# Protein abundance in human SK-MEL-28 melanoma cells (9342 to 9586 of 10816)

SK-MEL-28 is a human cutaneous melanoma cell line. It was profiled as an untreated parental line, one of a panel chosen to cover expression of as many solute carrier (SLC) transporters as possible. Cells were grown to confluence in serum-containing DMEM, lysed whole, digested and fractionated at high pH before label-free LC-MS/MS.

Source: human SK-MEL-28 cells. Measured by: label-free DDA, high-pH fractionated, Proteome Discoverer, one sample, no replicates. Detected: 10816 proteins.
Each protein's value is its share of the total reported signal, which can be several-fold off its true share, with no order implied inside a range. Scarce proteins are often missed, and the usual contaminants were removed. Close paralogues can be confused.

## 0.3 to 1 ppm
AADAT (Kynurenine/alpha-aminoadipate aminotransferase, mitochondrial) [Q8N5Z0]; ABCA5 (Cholesterol transporter ABCA5) [Q8WWZ7]; ABCD4 (Lysosomal cobalamin transporter ABCD4) [O14678]; ABTB3 (Ankyrin repeat- and BTB/POZ domain-containing protein 3) [A6QL63]; ACVR1B (Activin receptor type-1B) [P36896]; AKIRIN2 (Akirin-2) [Q53H80]; ALDH3B1 (Aldehyde dehydrogenase family 3 member B1) [P43353]; AMMECR1 (Nuclear protein AMMECR1) [Q9Y4X0]; ANKRD35 (Ankyrin repeat domain-containing protein 35) [Q8N283]; ANKS4B (Ankyrin repeat and SAM domain-containing protein 4B) [Q8N8V4]; AP4S1 (AP-4 complex subunit sigma-1) [Q9Y587]; APOBR (Apolipoprotein B receptor) [Q0VD83].
ATF3 (Cyclic AMP-dependent transcription factor ATF-3) [P18847]; AXIN2 (Axin-2) [Q9Y2T1]; B9D2 (B9 domain-containing protein 2) [Q9BPU9]; BCL11B (B-cell lymphoma/leukemia 11B) [Q9C0K0]; BMERB1 (bMERB domain-containing protein 1) [Q96MC5]; C11orf52 (Uncharacterized protein C11orf52) [Q96A22]; C2orf68 (UPF0561 protein C2orf68) [Q2NKX9]; CARD6 (Caspase recruitment domain-containing protein 6) [Q9BX69]; CCHCR1 (Coiled-coil alpha-helical rod protein 1) [Q8TD31]; CCNE2 (G1/S-specific cyclin-E2) [O96020]; CD274 (Programmed cell death 1 ligand 1) [Q9NZQ7]; CDKN2B (Cyclin-dependent kinase 4 inhibitor B) [P42772].
CEP15 (Centrosomal protein 15) [Q9HBI5]; CEP70 (Centrosomal protein of 70 kDa) [Q8NHQ1]; CES1 (Liver carboxylesterase 1) [P23141]; CFLAR (CASP8 and FADD-like apoptosis regulator) [O15519]; CNTN1 (Contactin-1) [Q12860]; CNTNAP3 (Contactin-associated protein-like 3) [Q9BZ76]; COL10A1 (Collagen alpha-1(X) chain) [Q03692]; COQ4 (Ubiquinone biosynthesis protein COQ4 homolog, mitochondrial) [Q9Y3A0]; COX7C (Cytochrome c oxidase subunit 7C, mitochondrial) [P15954]; CRAMP1 (Protein cramped-like) [Q96RY5]; CRPPA (D-ribitol-5-phosphate cytidylyltransferase) [A4D126]; CTAG2 (Cancer/testis antigen 2) [O75638].
CYP4F11 (Cytochrome P450 4F11) [Q9HBI6]; CYP4X1 (Cytochrome P450 4X1) [Q8N118]; DAP (Death-associated protein 1) [P51397]; DENND1B (DENN domain-containing protein 1B) [Q6P3S1]; DLK1 (Protein delta homolog 1) [P80370]; DTD2 (D-aminoacyl-tRNA deacylase 2) [Q96FN9]; DTX3 (Probable E3 ubiquitin-protein ligase DTX3) [Q8N9I9]; DUSP6 (Dual specificity protein phosphatase 6) [Q16828]; E2F1 (Transcription factor E2F1) [Q01094]; E2F6 (Transcription factor E2F6) [O75461]; EDARADD (Ectodysplasin-A receptor-associated adapter protein) [Q8WWZ3]; EHD3 (EH domain-containing protein 3) [Q9NZN3].
EID2 (EP300-interacting inhibitor of differentiation 2) [Q8N6I1]; EIF1 (Eukaryotic translation initiation factor 1) [P41567]; EIF4E3 (Eukaryotic translation initiation factor 4E type 3) [Q8N5X7]; ENDOV (Endonuclease V) [Q8N8Q3]; EPB41L4B (Band 4.1-like protein 4B) [Q9H329]; ESPN (Espin) [B1AK53]; EXTL1 (Exostosin-like 1) [Q92935]; EZH1 (Histone-lysine N-methyltransferase EZH1) [Q92800]; F3 (Tissue factor) [P13726]; FABP6 (Gastrotropin) [P51161]; FAM133B (Protein FAM133B) [Q5BKY9]; FAM151A (Protein FAM151A) [Q8WW52].
FAM234B (Protein FAM234B) [A2RU67]; FAM89B (Leucine repeat adapter protein 25) [Q8N5H3]; FBXL7 (F-box/LRR-repeat protein 7) [Q9UJT9]; FBXO31 (F-box only protein 31) [Q5XUX0]; FBXO44 (F-box only protein 44) [Q9H4M3]; FCGRT (IgG receptor FcRn large subunit p51) [P55899]; FOXC2 (Forkhead box protein C2) [Q99958]; FOXI1 (Forkhead box protein I1) [Q12951]; FOXO4 (Forkhead box protein O4) [P98177]; FUT6 (4-galactosyl-N-acetylglucosaminide 3-alpha-L-fucosyltransferase FUT6) [P51993]; FZD1 (Frizzled-1) [Q9UP38]; GALNT14 (Polypeptide N-acetylgalactosaminyltransferase 14) [Q96FL9].
GAS6 (Growth arrest-specific protein 6) [Q14393]; GBP4 (Guanylate-binding protein 4) [Q96PP9]; GCNT2 (N-acetyllactosaminide beta-1,6-N-acetylglucosaminyl-transferase) [Q8N0V5]; GLI2 (Zinc finger protein GLI2) [P10070]; GLYATL2 (Glycine N-acyltransferase-like protein 2) [Q8WU03]; GPR157 (G-protein coupled receptor 157) [Q5UAW9]; GPRIN2 (G protein-regulated inducer of neurite outgrowth 2) [O60269]; GSDMB (Gasdermin-B) [Q8TAX9]; GTDC1 (tRNA-queuosine alpha-mannosyltransferase) [Q4AE62]; HECTD2 (Probable E3 ubiquitin-protein ligase HECTD2) [Q5U5R9]; HEG1 (Protein HEG homolog 1) [Q9ULI3]; HHIP (Hedgehog-interacting protein) [Q96QV1].
HIF1A (Hypoxia-inducible factor 1-alpha) [Q16665]; HLA-C (HLA class I histocompatibility antigen, C alpha chain) [P10321]; HNF1A (Hepatocyte nuclear factor 1-alpha) [P20823]; HS3ST3A1 (Heparan sulfate glucosamine 3-O-sulfotransferase 3A1) [Q9Y663]; HTRA3 (Serine protease HTRA3) [P83110]; HYLS1 (Centriolar and ciliogenesis-associated protein HYLS1) [Q96M11]; IFNAR1 (Interferon alpha/beta receptor 1) [P17181]; IFT43 (Intraflagellar transport protein 43 homolog) [Q96FT9]; IGFBP3 (Insulin-like growth factor-binding protein 3) [P17936]; IL13RA1 (Interleukin-13 receptor subunit alpha-1) [P78552]; IL17D (Interleukin-17D) [Q8TAD2]; INAVA (Innate immunity activator protein) [Q3KP66].
INPP5E (Phosphatidylinositol polyphosphate 5-phosphatase type IV) [Q9NRR6]; IPMK (Inositol polyphosphate multikinase) [Q8NFU5]; ISL2 (Insulin gene enhancer protein ISL-2) [Q96A47]; ITGB2 (Integrin beta-2) [P05107]; JAZF1 (Juxtaposed with another zinc finger protein 1) [Q86VZ6]; KANK4 (KN motif and ankyrin repeat domain-containing protein 4) [Q5T7N3]; KAT6B (Histone acetyltransferase KAT6B) [Q8WYB5]; KDF1 (Keratinocyte differentiation factor 1) [Q8NAX2]; KIAA1958 (Uncharacterized protein KIAA1958) [Q8N8K9]; KICS2 (KICSTOR subunit 2) [Q96MD2]; KIF5A (Kinesin heavy chain isoform 5A) [Q12840]; KLB (Beta-klotho) [Q86Z14].
KLF13 (Krueppel-like factor 13) [Q9Y2Y9]; KLF3 (Krueppel-like factor 3) [P57682]; KLHL14 (Kelch-like protein 14) [Q9P2G3]; KLHL25 (Kelch-like protein 25) [Q9H0H3]; KPNA5 (Importin subunit alpha-6) [O15131]; KRTCAP3 (Keratinocyte-associated protein 3) [Q53RY4]; LAPTM4A (Lysosomal-associated transmembrane protein 4A) [Q15012]; LCORL (Ligand-dependent nuclear receptor corepressor-like protein) [Q8N3X6]; LDAF1 (Lipid droplet assembly factor 1) [Q96B96]; LINS1 (Protein Lines homolog 1) [Q8NG48]; LNX1 (E3 ubiquitin-protein ligase LNX) [Q8TBB1]; LRFN1 (Leucine-rich repeat and fibronectin type III domain-containing protein 1) [Q9P244].
LRP11 (Low-density lipoprotein receptor-related protein 11) [Q86VZ4]; LRP4 (Low-density lipoprotein receptor-related protein 4) [O75096]; LRRC15 (Leucine-rich repeat-containing protein 15) [Q8TF66]; LRRK1 (Leucine-rich repeat serine/threonine-protein kinase 1) [Q38SD2]; LRRK2 (Leucine-rich repeat serine/threonine-protein kinase 2) [Q5S007]; MAF1 (Repressor of RNA polymerase III transcription MAF1 homolog) [Q9H063]; MAN1C1 (Mannosyl-oligosaccharide 1,2-alpha-mannosidase IC) [Q9NR34]; MAP9 (Microtubule-associated protein 9) [Q49MG5]; METTL25 (Probable methyltransferase-like protein 25) [Q8N6Q8]; MIEF2 (Mitochondrial dynamics protein MID49) [Q96C03]; MIER3 (Mesoderm induction early response protein 3) [Q7Z3K6]; MMP15 (Matrix metalloproteinase-15) [P51511].
MOB3B (MOB kinase activator 3B) [Q86TA1]; MSX2 (Homeobox protein MSX-2) [P35548]; MT-ND1 (NADH-ubiquinone oxidoreductase chain 1) [P03886]; MTSS1 (Protein MTSS 1) [O43312]; MXRA8 (Matrix remodeling-associated protein 8) [Q9BRK3]; MYB (Transcriptional activator Myb) [P10242]; MYO1A (Unconventional myosin-Ia) [Q9UBC5]; NABP2 (SOSS complex subunit B1) [Q9BQ15]; NAT8 (N-acetyltransferase 8) [Q9UHE5]; NCR3LG1 (Natural cytotoxicity triggering receptor 3 ligand 1) [Q68D85]; NINJ1 (Ninjurin-1) [Q92982]; NKX2-4 (Homeobox protein Nkx-2.4) [Q9H2Z4].
NPDC1 (Neural proliferation differentiation and control protein 1) [Q9NQX5]; NRSN2 (Neurensin-2) [Q9GZP1]; NUDT11 (Diphosphoinositol polyphosphate phosphohydrolase 3-beta) [Q96G61]; OGFRL1 (Opioid growth factor receptor-like protein 1) [Q5TC84]; OLFML3 (Olfactomedin-like protein 3) [Q9NRN5]; PCDH7 (Protocadherin-7) [O60245]; POLR3K (DNA-directed RNA polymerase III subunit RPC10) [Q9Y2Y1]; POMT2 (Protein O-mannosyl-transferase 2) [Q9UKY4]; PON1 (Serum paraoxonase/arylesterase 1) [P27169]; PRKCQ (Protein kinase C theta type) [Q04759]; PRR5L (Proline-rich protein 5-like) [Q6MZQ0]; PTPRU (Receptor-type tyrosine-protein phosphatase U) [Q92729].
PWWP2B (PWWP domain-containing protein 2B) [Q6NUJ5]; RAB36 (Ras-related protein Rab-36) [O95755]; RGPD5 (RANBP2-like and GRIP domain-containing protein 5/6) [Q99666]; RHBDD2 (Rhomboid domain-containing protein 2) [Q6NTF9]; RHOBTB1 (Rho-related BTB domain-containing protein 1) [O94844]; RHOF (Rho-related GTP-binding protein RhoF) [Q9HBH0]; RITA1 (RBPJ-interacting and tubulin-associated protein 1) [Q96K30]; RMND5B (E3 ubiquitin-protein transferase RMND5B) [Q96G75]; RNF115 (E3 ubiquitin-protein ligase RNF115) [Q9Y4L5]; RNF166 (E3 ubiquitin-protein ligase RNF166) [Q96A37]; RNF223 (RING finger protein 223) [E7ERA6]; RNF6 (E3 ubiquitin-protein ligase RNF6) [Q9Y252].
RNLS (Renalase) [Q5VYX0]; RPUSD1 (RNA pseudouridylate synthase domain-containing protein 1) [Q9UJJ7]; RXRG (Retinoic acid receptor RXR-gamma) [P48443]; SAMD11 (Sterile alpha motif domain-containing protein 11) [Q96NU1]; SANBR (SANT and BTB domain regulator of class switch recombination) [Q6NSI8]; SCARF2 (Scavenger receptor class F member 2) [Q96GP6]; SDHC (Succinate dehydrogenase cytochrome b560 subunit, mitochondrial) [Q99643]; SDK1 (Protein sidekick-1) [Q7Z5N4]; SELENOK (Selenoprotein K) [Q9Y6D0]; SFI1 (Protein SFI1 homolog) [A8K8P3]; SIDT2 (SID1 transmembrane family member 2) [Q8NBJ9]; SIX1 (Homeobox protein SIX1) [Q15475].
SLC25A18 (Mitochondrial glutamate carrier 2) [Q9H1K4]; SLC25A23 (Mitochondrial adenyl nucleotide antiporter SLC25A23) [Q9BV35]; SLC2A6 (Solute carrier family 2, facilitated glucose transporter member 6) [Q9UGQ3]; SLC37A1 (Glucose-6-phosphate exchanger SLC37A1) [P57057]; SLC38A1 (Sodium-coupled neutral amino acid symporter 1) [Q9H2H9]; SLC6A20 (Sodium- and chloride-dependent transporter XTRP3) [Q9NP91]; SLITRK1 (SLIT and NTRK-like protein 1) [Q96PX8]; SLITRK6 (SLIT and NTRK-like protein 6) [Q9H5Y7]; SPPL3 (Signal peptide peptidase-like 3) [Q8TCT6]; SRGAP3 (SLIT-ROBO Rho GTPase-activating protein 3) [O43295]; ST14 (Suppressor of tumorigenicity 14 protein) [Q9Y5Y6]; STIMATE (Store-operated calcium entry regulator STIMATE) [Q86TL2].
STRADB (STE20-related kinase adapter protein beta) [Q9C0K7]; SULT1C2 (Sulfotransferase 1C2) [O00338]; SUSD6 (Sushi domain-containing protein 6) [Q92537]; SWSAP1 (ATPase SWSAP1) [Q6NVH7]; TBXAS1 (Thromboxane-A synthase) [P24557]; TESK1 (Dual specificity testis-specific protein kinase 1) [Q15569]; TGDS (dTDP-D-glucose 4,6-dehydratase) [O95455]; TGFB1 (Transforming growth factor beta-1 proprotein) [P01137]; TGFB2 (Transforming growth factor beta-2 proprotein) [P61812]; TGIF2LX (Homeobox protein TGIF2LX) [Q8IUE1]; THBS3 (Thrombospondin-3) [P49746]; TMEM132E (Transmembrane protein 132E) [Q6IEE7].
TMEM17 (Transmembrane protein 17) [Q86X19]; TMEM185B (Transmembrane protein 185B) [Q9H7F4]; TMEM186 (Transmembrane protein 186) [Q96B77]; TMEM45A (Transmembrane protein 45A) [Q9NWC5]; TNFRSF1A (Tumor necrosis factor receptor superfamily member 1A) [P19438]; TOB2 (Protein Tob2) [Q14106]; TPCN2 (Two pore channel protein 2) [Q8NHX9]; TRAF3IP1 (TRAF3-interacting protein 1) [Q8TDR0]; TRIAP1 (TP53-regulated inhibitor of apoptosis 1) [O43715]; TRIM46 (Tripartite motif-containing protein 46) [Q7Z4K8]; TRIML2 (Probable E3 ubiquitin-protein ligase TRIML2) [Q8N7C3]; TSHZ3 (Teashirt homolog 3) [Q63HK5].
TTN (Titin) [Q8WZ42]; TTPA (Alpha-tocopherol transfer protein) [P49638]; UBXN11 (UBX domain-containing protein 11) [Q5T124]; USP45 (Ubiquitin carboxyl-terminal hydrolase 45) [Q70EL2]; VMAC (Vimentin-type intermediate filament-associated coiled-coil protein) [Q2NL98]; WDR90 (WD repeat-containing protein 90) [Q96KV7]; WHRN (Whirlin) [Q9P202]; WWC3 (Protein WWC3) [Q9ULE0]; XBP1 (X-box-binding protein 1) [P17861]; YY1AP1 (YY1-associated protein 1) [Q9H869]; ZBTB4 (Zinc finger and BTB domain-containing protein 4) [Q9P1Z0]; ZFP37 (Zinc finger protein 37 homolog) [Q9Y6Q3].
ZFX (Zinc finger X-chromosomal protein) [P17010]; ZNF107 (Zinc finger protein 107) [Q9UII5]; ZNF263 (Zinc finger protein 263) [O14978]; ZNF268 (Zinc finger protein 268) [Q14587]; ZNF337 (Zinc finger protein 337) [Q9Y3M9]; ZNF367 (Zinc finger protein 367) [Q7RTV3]; ZNF426 (Zinc finger protein 426) [Q9BUY5]; ZNF483 (Zinc finger protein 483) [Q8TF39]; ZNF564 (Zinc finger protein 564) [Q8TBZ8]; ZNF584 (Zinc finger protein 584) [Q8IVC4]; ZNF624 (Zinc finger protein 624) [Q9P2J8]; ZNF710 (Zinc finger protein 710) [Q8N1W2].
ZNF746 (Zinc finger protein 746) [Q6NUN9]; ZNF77 (Zinc finger protein 77) [Q15935]; ZNF829 (Zinc finger protein 829) [Q3KNS6]; ZNF852 (Zinc finger protein 852) [Q6ZMS4]; ZNG1B (Zinc-regulated GTPase metalloprotein activator 1B) [Q8IUF1].